# TG 44:12_22:5

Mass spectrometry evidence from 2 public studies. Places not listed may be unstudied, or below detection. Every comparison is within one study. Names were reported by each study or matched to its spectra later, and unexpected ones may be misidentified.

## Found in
- liver tumor (Mus musculus) — 1 study

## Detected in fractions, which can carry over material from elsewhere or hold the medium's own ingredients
- SH-SY5Y cells, endolysosomes (Homo sapiens) — 1 study

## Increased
- liver of adult male C57BL/6N mice; high fat diet vs control diet, both PBS injected: 6-fold (n=4)
- hepatocellular carcinoma tumor tissue of adult male C57BL/6N mice vs liver of adult male C57BL/6N mice; tumor vs adjacent liver, high fat diet with diethylnitrosamine: 5.7-fold (n=4)